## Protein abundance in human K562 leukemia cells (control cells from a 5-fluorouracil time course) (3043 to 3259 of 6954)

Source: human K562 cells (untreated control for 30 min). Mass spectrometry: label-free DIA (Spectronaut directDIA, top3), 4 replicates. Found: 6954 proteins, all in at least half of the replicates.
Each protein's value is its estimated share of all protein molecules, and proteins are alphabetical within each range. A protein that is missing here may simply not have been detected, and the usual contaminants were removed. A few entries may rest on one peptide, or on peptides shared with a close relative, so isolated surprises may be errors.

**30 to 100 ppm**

| gene | description |
| --- | --- |
| ACP2 | Lysosomal acid phosphatase |
| AKT1 | RAC-alpha serine/threonine-protein kinase |
| ANAPC13 | Anaphase-promoting complex subunit 13 |
| ARFIP1 | Arfaptin-1 |
| ARL2BP | ADP-ribosylation factor-like protein 2-binding protein |
| ARRB1 | Beta-arrestin-1 |
| CD59 | CD59 glycoprotein |
| CHCHD10 | Coiled-coil-helix-coiled-coil-helix domain-containing protein 10, mitochondrial |
| CMSS1 | Protein CMSS1 |
| CPS1 | Carbamoyl-phosphate synthase [ammonia], mitochondrial |
| DAXX | Death domain-associated protein 6 |
| DBT | Lipoamide acyltransferase component of branched-chain alpha-keto acid dehydrogenase complex, mitochondrial |
| EARS2 | Nondiscriminating glutamyl-tRNA synthetase EARS2, mitochondrial |
| EHD4 | EH domain-containing protein 4 |
| EIF4EBP1 | Eukaryotic translation initiation factor 4E-binding protein 1 |
| GNL2 | Nucleolar GTP-binding protein 2 |
| HMGN1 | Non-histone chromosomal protein HMG-14 |
| INPPL1 | Phosphatidylinositol 3,4,5-trisphosphate 5-phosphatase 2 |
| INTS14 | Integrator complex subunit 14 |
| MAPRE3 | Microtubule-associated protein RP/EB family member 3 |
| MED15 | Mediator of RNA polymerase II transcription subunit 15 |
| METTL17 | Ribosome assembly protein METTL17, mitochondrial |
| MRPL28 | Large ribosomal subunit protein bL28m |
| MTIF2 | Translation initiation factor IF-2, mitochondrial |
| MYO1D | Unconventional myosin-Id |
| MYO6 | Unconventional myosin-VI |
| NLRP2 | NACHT, LRR and PYD domains-containing protein 2 |
| NOP53 | Ribosome biogenesis protein NOP53 |
| NSUN6 | tRNA (cytosine(72)-C(5))-methyltransferase NSUN6 |
| OXA1L | Mitochondrial inner membrane protein OXA1L |
| POTEF | POTE ankyrin domain family member F |
| PRC1 | Protein regulator of cytokinesis 1 |
| RAB3D | Ras-related protein Rab-3D |
| RAP1A | Ras-related protein Rap-1A |
| RBM4 | RNA-binding protein 4 |
| RDH14 | Retinol dehydrogenase 14 |
| SBNO1 | Protein strawberry notch homolog 1 |
| SEPTIN6 | Septin-6 |
| SLC25A46 | Mitochondrial outer membrane protein SLC25A46 |
| SLC27A4 | Long-chain fatty acid transport protein 4 |
| SNX27 | Sorting nexin-27 |
| SPTB | Spectrin beta chain, erythrocytic |
| TFIP11 | Tuftelin-interacting protein 11 |
| TMED1 | Transmembrane emp24 domain-containing protein 1 |
| TMED2 | Transmembrane emp24 domain-containing protein 2 |
| TMEM106B | Transmembrane protein 106B |
| TRADD | Tumor necrosis factor receptor type 1-associated DEATH domain protein |
| TSEN15 | tRNA-splicing endonuclease subunit Sen15 |
| TYK2 | Non-receptor tyrosine-protein kinase TYK2 |
| VWDE | von Willebrand factor D and EGF domain-containing protein |
| YES1 | Tyrosine-protein kinase Yes |
| YIPF4 | Protein YIPF4 |

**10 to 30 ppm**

| gene | name |
| --- | --- |
| ABI1 | Abl interactor 1 |
| ADAMTSL4 | ADAMTS-like protein 4 |
| ADISSP | Adipose-secreted signaling protein |
| AIFM2 | Ferroptosis suppressor protein 1 |
| ALKBH4 | Alpha-ketoglutarate-dependent dioxygenase alkB homolog 4 |
| ANAPC1 | Anaphase-promoting complex subunit 1 |
| ANKHD1 | Ankyrin repeat and KH domain-containing protein 1 |
| ANKRD13A | Ankyrin repeat domain-containing protein 13A |
| AP1S2 | AP-1 complex subunit sigma-2 |
| ARAF | Serine/threonine-protein kinase A-Raf |
| ARFGAP3 | ADP-ribosylation factor GTPase-activating protein 3 |
| ARHGAP18 | Rho GTPase-activating protein 18 |
| ARMT1 | Damage-control phosphatase ARMT1 |
| ATP6V1B1 | V-type proton ATPase subunit B, kidney isoform |
| ATP6V1F | V-type proton ATPase subunit F |
| ATXN2 | Ataxin-2 |
| B3GAT3 | Galactosylgalactosylxylosylprotein 3-beta-glucuronosyltransferase 3 |
| CARD11 | Caspase recruitment domain-containing protein 11 |
| CASP10 | Caspase-10 |
| CCDC9 | Coiled-coil domain-containing protein 9 |
| CDC27 | Cell division cycle protein 27 homolog |
| CDKN2AIP | CDKN2A-interacting protein |
| CEP44 | Centrosomal protein of 44 kDa |
| CHD1 | Chromodomain-helicase-DNA-binding protein 1 |
| CHD1L | Chromodomain-helicase-DNA-binding protein 1-like |
| CHMP6 | Charged multivesicular body protein 6 |
| CLIC4 | Chloride intracellular channel protein 4 |
| CNOT9 | CCR4-NOT transcription complex subunit 9 |
| COL15A1 | Collagen alpha-1(XV) chain |
| DBR1 | Lariat debranching enzyme |
| DCK | Deoxycytidine kinase |
| DCTN4 | Dynactin subunit 4 |
| DDRGK1 | DDRGK domain-containing protein 1 |
| DDX49 | Probable ATP-dependent RNA helicase DDX49 |
| DIP2B | Disco-interacting protein 2 homolog B |
| DNAJB6 | DnaJ homolog subfamily B member 6 |
| DOCK8 | Dedicator of cytokinesis protein 8 |
| DOCK9 | Dedicator of cytokinesis protein 9 |
| DYNLL2 | Dynein light chain 2, cytoplasmic |
| EHMT2 | Histone-lysine N-methyltransferase EHMT2 |
| EMC7 | Endoplasmic reticulum membrane protein complex subunit 7 |
| EML3 | Echinoderm microtubule-associated protein-like 3 |
| ENAH | Protein enabled homolog |
| FAM83A | Protein FAM83A |
| FBH1 | F-box DNA helicase 1 |
| FCSK | L-fucose kinase |
| FGF2 | Fibroblast growth factor 2 |
| FUNDC2 | FUN14 domain-containing protein 2 |
| GABPA | GA-binding protein alpha chain |
| GADD45GIP1 | Large ribosomal subunit protein mL64 |
| GALNT7 | N-acetylgalactosaminyltransferase 7 |
| GINS4 | DNA replication complex GINS protein SLD5 |
| GLA | Alpha-galactosidase A |
| GLRX | Glutaredoxin-1 |
| GLS | Glutaminase kidney isoform, mitochondrial |
| GMPPA | Mannose-1-phosphate guanylyltransferase regulatory subunit alpha |
| GOLGA3 | Golgin subfamily A member 3 |
| GPCPD1 | Glycerophosphocholine phosphodiesterase GPCPD1 |
| HIBCH | 3-hydroxyisobutyryl-CoA hydrolase, mitochondrial |
| HSP90AB3P | Putative heat shock protein HSP 90-beta-3 |
| ISY1 | Pre-mRNA-splicing factor ISY1 homolog |
| KGD4 | Alpha-ketoglutarate dehydrogenase component 4 |
| KIFC1 | Kinesin-like protein KIFC1 |
| LGALS3 | Galectin-3 |
| LIN28B | Protein lin-28 homolog B |
| LLPH | Protein LLP homolog |
| LNPK | Endoplasmic reticulum junction formation protein lunapark |
| LSM14B | Protein LSM14 homolog B |
| MAPT | Microtubule-associated protein tau |
| MARK3 | MAP/microtubule affinity-regulating kinase 3 |
| MCU | Calcium uniporter protein, mitochondrial |
| MED20 | Mediator of RNA polymerase II transcription subunit 20 |
| METTL2B | tRNA N(3)-cytidine methyltransferase METTL2B |
| MORC3 | MORC family CW-type zinc finger protein 3 |
| MPI | Mannose-6-phosphate isomerase |
| MPZL1 | Myelin protein zero-like protein 1 |
| MRPL14 | Large ribosomal subunit protein uL14m |
| MRPL9 | Large ribosomal subunit protein bL9m |
| MT-ATP8 | ATP synthase F(0) complex subunit 8 |
| MT2A | Metallothionein-2 |
| MYADM | Myeloid-associated differentiation marker |
| MYD88 | Myeloid differentiation primary response protein MyD88 |
| NAT14 | Probable N-acetyltransferase 14 |
| NCBP2AS2 | Protein NCBP2AS2 |
| NDC80 | Kinetochore protein NDC80 homolog |
| NEDD4L | E3 ubiquitin-protein ligase NEDD4-like |
| NEK7 | Serine/threonine-protein kinase Nek7 |
| NIPBL | Nipped-B-like protein |
| NMRAL1 | NmrA-like family domain-containing protein 1 |
| NUDT1 | Oxidized purine nucleoside triphosphate hydrolase |
| NUF2 | Kinetochore protein Nuf2 |
| OARD1 | ADP-ribose glycohydrolase OARD1 |
| PBXIP1 | Pre-B-cell leukemia transcription factor-interacting protein 1 |
| PCBD2 | Pterin-4-alpha-carbinolamine dehydratase 2 |
| PCYT1A | Choline-phosphate cytidylyltransferase A |
| PMM2 | Phosphomannomutase 2 |
| POLA2 | DNA polymerase alpha subunit B |
| POLR1D | DNA-directed RNA polymerases I and III subunit RPAC2 |
| POLR2I | DNA-directed RNA polymerase II subunit RPB9 |
| POLR3A | DNA-directed RNA polymerase III subunit RPC1 |
| POU2F1 | POU domain, class 2, transcription factor 1 |
| PPIL3 | Peptidyl-prolyl cis-trans isomerase-like 3 |
| PPP1R9B | Neurabin-2 |
| PREPL | Prolyl endopeptidase-like |
| PRIM1 | DNA primase small subunit |
| PRKACG | cAMP-dependent protein kinase catalytic subunit gamma |
| PRPSAP1 | Phosphoribosyl pyrophosphate synthase-associated protein 1 |
| PSMD10 | 26S proteasome non-ATPase regulatory subunit 10 |
| PSMG4 | Proteasome assembly chaperone 4 |
| PTGFRN | Prostaglandin F2 receptor negative regulator |
| RAB9A | Ras-related protein Rab-9A |
| RABGGTB | Geranylgeranyl transferase type-2 subunit beta |
| RAMAC | RNA guanine-N7 methyltransferase activating subunit |
| RAPGEF2 | Rap guanine nucleotide exchange factor 2 |
| RIC8A | Chaperone Ric-8A |
| RIOK2 | Serine/threonine-protein kinase RIO2 |
| RNASEH2C | Ribonuclease H2 subunit C |
| RNF20 | E3 ubiquitin-protein ligase BRE1A |
| RNF214 | RING finger protein 214 |
| ROMO1 | Reactive oxygen species modulator 1 |
| RPP30 | Ribonuclease P protein subunit p30 |
| RPS19BP1 | Active regulator of SIRT1 |
| RPS6KB1 | Ribosomal protein S6 kinase beta-1 |
| RREB1 | Ras-responsive element-binding protein 1 |
| RUSF1 | RUS family member 1 |
| SCARB1 | Scavenger receptor class B member 1 |
| SCPEP1 | Retinoid-inducible serine carboxypeptidase |
| SDF4 | 45 kDa calcium-binding protein |
| SEC24B | Protein transport protein Sec24B |
| SELENOH | Selenoprotein H |
| SH3GLB1 | Endophilin-B1 |
| SHMT1 | Serine hydroxymethyltransferase, cytosolic |
| SLTM | SAFB-like transcription modulator |
| SNF8 | Vacuolar-sorting protein SNF8 |
| SNX17 | Sorting nexin-17 |
| SOAT1 | Sterol O-acyltransferase 1 |
| SPEN | Msx2-interacting protein |
| SPOUT1 | 28S rRNA (uridine-N(3))-methyltransferase |
| STAM | Signal transducing adapter molecule 1 |
| TBL1XR1 | F-box-like/WD repeat-containing protein TBL1XR1 |
| TMEM11 | Transmembrane protein 11, mitochondrial |
| TMEM165 | Putative divalent cation/proton antiporter TMEM165 |
| TMEM209 | Transmembrane protein 209 |
| TP53BP1 | TP53-binding protein 1 |
| TPRKB | EKC/KEOPS complex subunit TPRKB |
| TSC1 | Hamartin |
| TSC22D4 | TSC22 domain family protein 4 |
| TSEN34 | tRNA-splicing endonuclease subunit Sen34 |
| TTC38 | Tetratricopeptide repeat protein 38 |
| TTI1 | TELO2-interacting protein 1 homolog |
| TXLNG | Gamma-taxilin |
| UBAP2 | Ubiquitin-associated protein 2 |
| UBE2L6 | Ubiquitin/ISG15-conjugating enzyme E2 L6 |
| UBE2S | Ubiquitin-conjugating enzyme E2 S |
| UBE3A | Ubiquitin-protein ligase E3A |
| VAMP2 | Vesicle-associated membrane protein 2 |
| VAMP4 | Vesicle-associated membrane protein 4 |
| VCPIP1 | Deubiquitinating protein VCPIP1 |
| VMA21 | Vacuolar ATPase assembly integral membrane protein VMA21 |
| VPS18 | Vacuolar protein sorting-associated protein 18 homolog |
| XPO4 | Exportin-4 |
| YTHDC2 | 3'-5' RNA helicase YTHDC2 |
| ZFYVE26 | Zinc finger FYVE domain-containing protein 26 |
| ZNG1B/ZNG1A | Zinc-regulated GTPase metalloprotein activator 1B |
| ZWILCH | Protein zwilch homolog |